**PA 36:3**

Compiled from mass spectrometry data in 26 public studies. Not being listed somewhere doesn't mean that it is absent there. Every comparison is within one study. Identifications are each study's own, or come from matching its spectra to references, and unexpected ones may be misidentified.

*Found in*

- blood plasma (Homo sapiens) | 3 studies
- blood plasma (Mus musculus) | 3 studies
- liver (Mus musculus) | 3 studies
- kidney (Mus musculus) | 2 studies
- sciatic nerve (Mus musculus) | 2 studies
- cultured cells (Trypanosoma brucei brucei) | 2 studies
- leaf (Arabidopsis thaliana) | 1 study
- root (Arabidopsis thaliana) | 1 study
- head (Drosophila melanogaster) | 1 study
- blood serum (Homo sapiens) | 1 study
- skeletal muscle (Homo sapiens) | 1 study
- muscle (Homo sapiens) | 1 study
- liver (Homo sapiens) | 1 study
- hepatocytes (Homo sapiens) | 1 study
- adipose stem cells (Homo sapiens) | 1 study
- HT-1080 cells (Homo sapiens) | 1 study
- retina (Mus musculus) | 1 study
- epididymal adipose tissue (Mus musculus) | 1 study
- CH12 cells (Mus musculus) | 1 study
- brain (Mus musculus) | 1 study
- spinal cord (Mus musculus) | 1 study
- Neuro2A cells (Mus musculus) | 1 study
- heart ventricle (Mus musculus) | 1 study

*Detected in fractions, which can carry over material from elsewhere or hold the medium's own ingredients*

- RAW264.7 cells, plasma membrane (Mus musculus) | 1 study
- kidney cortex, mitochondria (Rattus norvegicus) | 1 study

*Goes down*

- blood plasma of 26-week-old female mice | alkylglycerol diet vs standard chow, in dilated cardiomyopathy | 1.8x (n=7)
- blood plasma of 26-week-old male mice | alkylglycerol diet vs standard chow, in dilated cardiomyopathy | 2.4x (n=8)
- brain of Plp1-iCKO-Myrf mice | Cre-positive (Myrf loss) vs Cre-negative, 12 weeks after tamoxifen | 2.1x (n=5)
- brain of Plp1-iCKO-Myrf mice | Cre-positive (Myrf loss) vs Cre-negative, 18 weeks after tamoxifen | 1.8x (n=6)
- ventricles of 26-week-old male mice | dilated cardiomyopathy vs non-transgenic, both on standard chow | 1.6x (n=7)
- spinal cord of Plp1-iCKO-Myrf mice | Cre-positive (Myrf loss) vs Cre-negative, 12 weeks after tamoxifen | 3x (n=5)
- spinal cord of Plp1-iCKO-Myrf mice | Cre-positive (Myrf loss) vs Cre-negative, 18 weeks after tamoxifen | 2.7x (n=8)